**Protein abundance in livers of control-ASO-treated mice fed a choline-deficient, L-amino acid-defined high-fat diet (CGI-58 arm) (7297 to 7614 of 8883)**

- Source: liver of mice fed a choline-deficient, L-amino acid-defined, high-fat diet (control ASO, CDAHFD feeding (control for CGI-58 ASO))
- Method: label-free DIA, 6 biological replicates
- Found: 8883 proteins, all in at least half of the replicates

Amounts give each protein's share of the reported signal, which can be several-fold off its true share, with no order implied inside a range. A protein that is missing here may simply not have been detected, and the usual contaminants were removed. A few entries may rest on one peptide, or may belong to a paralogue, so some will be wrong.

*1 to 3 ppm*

| gene | protein |
| --- | --- |
| 2200002D01Rik | RIKEN cDNA 2200002D01 gene |
| Abcg3 | ATP-binding cassette sub-family G member 3 |
| Abtb2 | Ankyrin repeat and BTB/POZ domain-containing protein 2 |
| Actr5 | Actin-related protein 5 |
| Adissp | Adipose-secreted signaling protein |
| Aff4 | AF4/FMR2 family member 4 |
| Ag2 | Uncharacterized protein C11orf96 homolog |
| Ahdc1 | Transcription factor Gibbin |
| Aktip | AKT-interacting protein |
| Albfm1 | Albumin superfamily member 1 |
| Alkbh7 | Alpha-ketoglutarate-dependent dioxygenase alkB homolog 7, mitochondrial |
| Alyref2 | Aly/REF export factor 2 |
| Anapc10 | Anaphase-promoting complex subunit 10 |
| Ankh | Mineralization regulator ANKH |
| Anks4b | Ankyrin repeat and SAM domain-containing protein 4B |
| Ap3m2 | AP-3 complex subunit mu-2 |
| Aplf | Aprataxin and PNK-like factor |
| Arhgap31 | Rho GTPase-activating protein 31 |
| Arhgap32 | Rho GTPase-activating protein 32 |
| Arid4a | AT-rich interactive domain-containing protein 4A |
| Arid4b/Arid4a | AT-rich interactive domain-containing protein 4B |
| Arl13b | ADP-ribosylation factor-like protein 13B |
| Atf6 | Cyclic AMP-dependent transcription factor ATF-6 alpha |
| Atp1b2 | Sodium/potassium-transporting ATPase subunit beta-2 |
| Atp5f1e | ATP synthase F(1) complex subunit epsilon, mitochondrial |
| Atr | Serine/threonine-protein kinase ATR |
| Atxn1l | Ataxin-1-like |
| Azi2 | 5-azacytidine-induced protein 2 |
| B3galnt2 | UDP-GalNAc:beta-1,3-N-acetylgalactosaminyltransferase 2 |
| B3glct | Beta-1,3-glucosyltransferase |
| Bach1 | Transcription regulator protein BACH1 |
| Bmpr2 | Bone morphogenetic protein receptor type-2 |
| Cabin1 | Calcineurin binding protein 1 |
| Cadps2 | Calcium-dependent secretion activator 2 |
| Camkk2 | Calcium/calmodulin-dependent protein kinase kinase 2 |
| Cblc | E3 ubiquitin-protein ligase CBL-C |
| Ccnd1 | G1/S-specific cyclin-D1 |
| Cd200 | OX-2 membrane glycoprotein |
| Cdc14b | Dual specificity protein phosphatase CDC14B |
| Cdcp1 | CUB domain-containing protein 1 |
| Cdk12 | Cyclin-dependent kinase 12 |
| Cdkn2c | Cyclin-dependent kinase 4 inhibitor C |
| Cela1 | Chymotrypsin-like elastase family member 1 |
| Cep350 | Centrosome-associated protein 350 |
| Cep85 | Centrosomal protein of 85 kDa |
| Cep97 | Centrosomal protein of 97 kDa |
| Cflar | CASP8 and FADD-like apoptosis regulator |
| Chst14 | Carbohydrate sulfotransferase 14 |
| Clec10a | C-type lectin domain family 10 member A |
| Clec16a | Protein CLEC16A |
| Cmtm4 | CKLF-like MARVEL transmembrane domain-containing protein 4 |
| Cnksr2/Cnksr3 | Connector enhancer of kinase suppressor of ras 2 |
| Cpne8 | Copine-8 |
| Crb3 | Protein crumbs homolog 3 |
| Crls1 | Cardiolipin synthase (CMP-forming) |
| Crybg3 | Beta/gamma crystallin domain-containing protein 3 |
| Cst6 | Cystatin E/M |
| Ctsk | Cathepsin K |
| Cyp2j9 | Cytochrome P450 CYP2J9 |
| Dennd11 | DENN domain-containing protein 11 |
| Dennd1b | DENN domain-containing protein 1B |
| Dennd3 | DENN domain-containing protein 3 |
| Dgka | Diacylglycerol kinase alpha |
| Dhps | Deoxyhypusine synthase |
| Dhx33 | ATP-dependent RNA helicase DHX33 |
| Dixdc1 | Dixin |
| Dkk3 | Dickkopf-related protein 3 |
| Dnaaf9 | Dynein axonemal assembly factor 9 |
| Dnmt3a | DNA (cytosine-5)-methyltransferase 3A |
| Dock11 | Dedicator of cytokinesis protein 11 |
| Dok3 | Docking protein 3 |
| Dop1a | Protein DOP1A |
| Dus4l | tRNA-dihydrouridine(20a/20b) synthase [NAD(P)+]-like |
| Elac1 | Zinc phosphodiesterase ELAC protein 1 |
| Elf1 | ETS-related transcription factor Elf-1 |
| Elovl1 | Very long chain fatty acid elongase 1 |
| Entpd4 | Ectonucleoside triphosphate diphosphohydrolase 4 |
| Evi5l | Ecotropic viral integration site 5 like |
| Fap | Prolyl endopeptidase FAP |
| Fbxo31 | F-box only protein 31 |
| Fbxo45 | F-box/SPRY domain-containing protein 1 |
| Fbxw5 | F-box/WD repeat-containing protein 5 |
| Fcgr3 | Low affinity immunoglobulin gamma Fc region receptor III |
| Fgl2 | Fibroleukin |
| Fhl2 | Four and a half LIM domains protein 2 |
| Foxa1 | Hepatocyte nuclear factor 3-alpha |
| Foxo1 | Forkhead box protein O1 |
| Frmd4a | FERM domain-containing protein 4A |
| Gdpd1 | Lysophospholipase D GDPD1 |
| Ggnbp2 | Gametogenetin-binding protein 2 |
| Gimap3/Gimap5 | GTPase IMAP family member 3 |
| Glt8d1 | Glycosyltransferase 8 domain-containing protein 1 |
| Gnai1 | Guanine nucleotide-binding protein G(i) subunit alpha-1 |
| Gorab | RAB6-interacting golgin |
| Gpatch2 | G patch domain-containing protein 2 |
| Gpsm2 | G-protein-signaling modulator 2 |
| Gtf2h1 | General transcription factor IIH subunit 1 |
| Gucd1 | Protein GUCD1 |
| H2-Q8 | H-2 class I histocompatibility antigen, Q8 alpha chain |
| H2bc4/H2bc9/H2bc7/… | Histone H2B type 1-C/E/G |
| Haus1 | HAUS augmin-like complex subunit 1 |
| Haus2 | HAUS augmin-like complex subunit 2 |
| Haus4 | HAUS augmin-like complex subunit 4 |
| Haus5 | HAUS augmin-like complex subunit 5 |
| Haus6 | HAUS augmin-like complex, subunit 6 |
| Hcfc2 | Host cell factor 2 |
| Helz | Probable helicase with zinc finger domain |
| Hjv | Hemojuvelin |
| Hltf | Helicase-like transcription factor |
| Hmga2 | High mobility group protein HMGI-C |
| Hycc1 | Hyccin |
| Ifi44 | Interferon-induced protein 44 |
| Ifrd1 | Interferon-related developmental regulator 1 |
| Ighv10-3 | Immunoglobulin heavy variable V10-3 |
| Igkv9-124 | Immunoglobulin kappa chain variable 9-124 |
| Iglc3 | Ig lambda-3 chain C region |
| Ihh | Indian hedgehog protein |
| Ikbip | Inhibitor of nuclear factor kappa-B kinase-interacting protein |
| Imp4 | U3 small nucleolar ribonucleoprotein protein IMP4 |
| Ing4 | Inhibitor of growth protein 4 |
| Iqsec2 | IQ motif and SEC7 domain-containing protein 2 |
| Irag2 | Inositol 1,4,5-triphosphate receptor associated 2 |
| Irf8 | Interferon regulatory factor 8 |
| Itga4 | Integrin alpha-4 |
| Itgb1bp1 | Integrin beta-1-binding protein 1 |
| Itpr3 | Inositol 1,4,5-trisphosphate-gated calcium channel ITPR3 |
| Jcad | Junctional cadherin 5-associated protein |
| Kat6a | Histone acetyltransferase KAT6A |
| Kctd21 | BTB/POZ domain-containing protein KCTD21 |
| Kdm3a | Lysine-specific demethylase 3A |
| Klhl24 | Kelch-like protein 24 |
| Leng9 | Leukocyte receptor cluster member 9 |
| Lgr4 | Leucine-rich repeat-containing G-protein coupled receptor 4 |
| Lpin3 | Phosphatidate phosphatase LPIN3 |
| Lrrk1 | Leucine-rich repeat serine/threonine-protein kinase 1 |
| Lysmd3 | LysM and putative peptidoglycan-binding domain-containing protein 3 |
| Lzts3 | Leucine zipper putative tumor suppressor 3 |
| Madd | MAP kinase-activating death domain protein |
| Mafk | Transcription factor MafK |
| Map4k2 | Mitogen-activated protein kinase kinase kinase kinase 2 |
| Matn2 | Matrilin-2 |
| Mbtd1 | MBT domain-containing protein 1 |
| Mcrs1 | Microspherule protein 1 |
| Med27 | Mediator of RNA polymerase II transcription subunit 27 |
| Med6 | Mediator of RNA polymerase II transcription subunit 6 |
| Mideas | Mitotic deacetylase associated SANT domain protein |
| Mki67 | Proliferation marker protein Ki-67 |
| Mknk2 | MAP kinase-interacting serine/threonine-protein kinase 2 |
| Mllt1 | Btk-PH-domain binding protein |
| Mmp12 | Macrophage metalloelastase |
| Mmp2 | 72 kDa type IV collagenase |
| Mob3a | MOB kinase activator 3A |
| Moxd1 | DBH-like monooxygenase protein 1 |
| Msln | Mesothelin |
| Mterf3 | Transcription termination factor 3, mitochondrial |
| N4bp2 | NEDD4 binding protein 2 |
| N4bp2l2 | NEDD4-binding protein 2-like 2 |
| Ncapd2 | Condensin complex subunit 1 |
| Ncapg | Non-SMC condensin I complex, subunit G |
| Ndufa4l2 | NADH dehydrogenase [ubiquinone] 1 alpha subcomplex subunit 4-like 2 |
| Nek4 | Serine/threonine-protein kinase Nek4 |
| Nfatc2ip | NFATC2-interacting protein |
| Nhsl1 | NHS-like protein 1 |
| Nol12 | Nucleolar protein 12 |
| Npnt | Nephronectin |
| Nr1d2/Nr1d1 | Nuclear receptor subfamily 1 group D member 2 |
| Nr1i2 | Nuclear receptor subfamily 1 group I member 2 |
| Nr2c2 | Nuclear receptor subfamily 2 group C member 2 |
| Nrde2 | Nuclear exosome regulator NRDE2 |
| Nsmaf | Protein FAN |
| Nsmce2 | E3 SUMO-protein ligase NSE2 |
| Nudt1 | Oxidized purine nucleoside triphosphate hydrolase |
| Nudt13 | NAD(P)H pyrophosphatase NUDT13, mitochondrial |
| Osbpl3 | Oxysterol-binding protein-related protein 3 |
| Otub2 | Ubiquitin thioesterase OTUB2 |
| P33monox | Putative monooxygenase p33MONOX |
| Pabir1 | P2R1A-PPP2R2A-interacting phosphatase regulator 1 |
| Pacc1 | Proton-activated chloride channel |
| Pan3 | PAN2-PAN3 deadenylation complex subunit Pan3 |
| Pcdhgc3 | Protocadherin gamma C3 |
| Pcyox1l | Prenylcysteine oxidase 1-like |
| Pdcd7 | Programmed cell death protein 7 |
| Pde1a | Dual specificity calcium/calmodulin-dependent 3',5'-cyclic nucleotide phosphodiesterase 1A |
| Pde3a | cGMP-inhibited 3',5'-cyclic phosphodiesterase 3A |
| Pde5a | cGMP-specific 3',5'-cyclic phosphodiesterase |
| Pdss2 | All trans-polyprenyl-diphosphate synthase PDSS2 |
| Phf10 | PHD finger protein 10 |
| Phf14 | PHD finger protein 14 |
| Pias3/Pias2 | E3 SUMO-protein ligase PIAS3 |
| Pias4 | E3 SUMO-protein ligase PIAS4 |
| Pitpnm1 | Membrane-associated phosphatidylinositol transfer protein 1 |
| Plekha1 | Pleckstrin homology domain-containing family A member 1 |
| Plekha8 | Pleckstrin homology domain-containing family A member 8 |
| Plekhm2 | Pleckstrin homology domain-containing family M member 2 |
| Pm20d2 | Xaa-Arg dipeptidase |
| Pola1 | DNA polymerase alpha catalytic subunit |
| Polr3d | DNA-directed RNA polymerase III subunit RPC4 |
| Pomk | Protein O-mannose kinase |
| Pphln1 | Periphilin-1 |
| Ppp2r3a | 3222402P14Rik protein |
| Prdm2 | PR domain containing 2, with ZNF domain |
| Prkce | Protein kinase C epsilon type |
| Prkch | Protein kinase C eta type |
| Prkrip1 | PRKR-interacting protein 1 |
| Prnp | Major prion protein |
| Prr14 | Proline-rich protein 14 |
| Prtn3 | Myeloblastin |
| Pus3 | tRNA pseudouridine(38/39) synthase |
| Q149G0 | UPF0561 protein C2orf68 homolog |
| Q922M7 | Ashwin |
| Q9CX25 | Uncharacterized protein C10orf143 homolog |
| Rad1 | Cell cycle checkpoint protein RAD1 |
| Rad54l2 | Helicase ARIP4 |
| Rassf3 | Ras association domain-containing protein 3 |
| Rc3h2 | Roquin-2 |
| Rell1 | RELT-like protein 1 |
| Rerg | Ras-related and estrogen-regulated growth inhibitor |
| Rgs9 | Regulator of G-protein signaling 9 |
| Rilpl1 | RILP-like protein 1 |
| Ring1 | E3 ubiquitin-protein ligase RING1 |
| Rnaseh1 | Ribonuclease H1 |
| Rnasel | 2-5A-dependent ribonuclease |
| Rnf115 | E3 ubiquitin-protein ligase RNF115 |
| Rnf187 | E3 ubiquitin-protein ligase RNF187 |
| Ror1 | Inactive tyrosine-protein kinase transmembrane receptor ROR1 |
| Rp1l1 | Retinitis pigmentosa 1-like 1 protein |
| Rps6ka5 | Ribosomal protein S6 kinase alpha-5 |
| Rrm2/Rrm2b | Ribonucleoside-diphosphate reductase subunit M2 |
| Rufy2 | RUN and FYVE domain-containing protein 2 |
| Sarg | Specifically androgen-regulated gene protein |
| Sbno2 | Protein strawberry notch homolog 2 |
| Scarf1 | Scavenger receptor class F member 1 |
| Senp6 | Sentrin-specific protease 6 |
| Shkbp1 | SH3KBP1-binding protein 1 |
| Shld1 | Shieldin complex subunit 1 |
| Shld2 | Shieldin complex subunit 2 |
| Siah2 | E3 ubiquitin-protein ligase SIAH2 |
| Slc25a28 | Mitoferrin-2 |
| Slc28a2 | Sodium/nucleoside cotransporter 2 |
| Slc39a11 | Zinc transporter ZIP11 |
| Smarcd1 | SWI/SNF-related matrix-associated actin-dependent regulator of chromatin subfamily D member 1 |
| Smc5 | Structural maintenance of chromosomes protein 5 |
| Smc6 | Structural maintenance of chromosomes protein 6 |
| Smdt1 | Essential MCU regulator, mitochondrial |
| Specc1 | Cytospin-B |
| Spen | Msx2-interacting protein |
| Spi1 | Transcription factor PU.1 |
| Sppl2b | Signal peptide peptidase-like 2B |
| Spry4 | Protein sprouty homolog 4 |
| Spty2d1 | Protein SPT2 homolog |
| Srfbp1 | Serum response factor-binding protein 1 |
| Ssbp3/Ssbp2 | Single-stranded DNA-binding protein 3 |
| Stk35 | Serine/threonine-protein kinase 35 |
| Supt7l | STAGA complex 65 subunit gamma |
| Surf2 | Surfeit locus protein 2 |
| Sytl4 | Synaptotagmin-like protein 4 |
| Tada3 | Transcriptional adapter 3 |
| Taf11 | Transcription initiation factor TFIID subunit 11 |
| Taok2 | Serine/threonine-protein kinase TAO2 |
| Tbc1d32 | Protein broad-minded |
| Tbc1d4 | TBC1 domain family member 4 |
| Tcaf2 | TRPM8 channel-associated factor 2 |
| Tec | Tyrosine-protein kinase Tec |
| Tecpr1 | Tectonin beta-propeller repeat-containing protein 1 |
| Tent2 | Poly(A) RNA polymerase GLD2 |
| Tgfb1 | Transforming growth factor beta-1 proprotein |
| Tgfbr2 | TGF-beta receptor type-2 |
| Tiam2 | Rho guanine nucleotide exchange factor TIAM2 |
| Tie1 | Tyrosine-protein kinase receptor Tie-1 |
| Tlcd2 | TLC domain-containing protein 2 |
| Tlk2 | Serine/threonine-protein kinase tousled-like 2 |
| Tlr13 | Toll-like receptor 13 |
| Tm2d2 | TM2 domain-containing protein 2 |
| Tm2d3 | TM2 domain-containing protein 3 |
| Tmcc2 | Transmembrane and coiled-coil domains protein 2 |
| Top1mt | DNA topoisomerase I, mitochondrial |
| Topors | E3 ubiquitin-protein ligase Topors |
| Tppp3 | Tubulin polymerization-promoting protein family member 3 |
| Trim12a | Tripartite motif-containing protein 12A |
| Trim30a | Tripartite motif-containing protein 30A |
| Trim7 | E3 ubiquitin-protein ligase TRIM7 |
| Trub2 | Pseudouridylate synthase TRUB2, mitochondrial |
| Ttf1 | Transcription termination factor 1 |
| Tti1 | TELO2-interacting protein 1 homolog |
| Tubb3 | Tubulin beta-3 chain |
| Tubb4a | Tubulin beta-4A chain |
| Twnk | Twinkle mtDNA helicase |
| Uck2 | Uridine-cytidine kinase 2 |
| Uimc1 | BRCA1-A complex subunit RAP80 |
| Ulk1 | Serine/threonine-protein kinase ULK1 |
| Uvssa | UV-stimulated scaffold protein A |
| Vezf1 | Vascular endothelial zinc finger 1 |
| Vil1 | Villin-1 |
| Vps72 | Vacuolar protein sorting-associated protein 72 homolog |
| Wwox | WW domain-containing oxidoreductase |
| Yipf1 | Protein YIPF1 |
| Zbtb16 | Zinc finger and BTB domain containing 16 |
| Zcrb1 | Zinc finger CCHC-type and RNA-binding motif-containing protein 1 |
| Zdhhc20 | Palmitoyltransferase ZDHHC20 |
| Zeb2 | Zinc finger E-box-binding homeobox 2 |
| Zfc3h1 | Zinc finger, C3H1-type containing |
| Zfp444 | Zinc finger protein 444 |
| Zfp809 | Zinc finger protein 809 |
| Zfp869 | Zinc finger protein 869 |
| Zfyve27 | Protrudin |
| Zfyve9 | Zinc finger FYVE domain-containing protein |
| Zgpat | Zinc finger CCCH-type with G patch domain-containing protein |
| Zkscan1 | Zinc finger protein with KRAB and SCAN domains 1 |
| Zmiz2 | Zinc finger MIZ domain-containing protein 2 |
| Zmym2 | Zinc finger MYM-type protein 2 |
| Znf131 | Zinc finger protein 131 |
| Znf280c | Zinc finger protein 280C |
| Znf511 | Zinc finger protein 511 |
| Znf609 | Zinc finger protein 609 |
| Znf652 | Zinc finger protein 652 |
| Znf655 | Zinc finger protein 655 |
| Znf687 | Zinc finger protein 687 |
| Znf800 | Zinc finger protein 800 |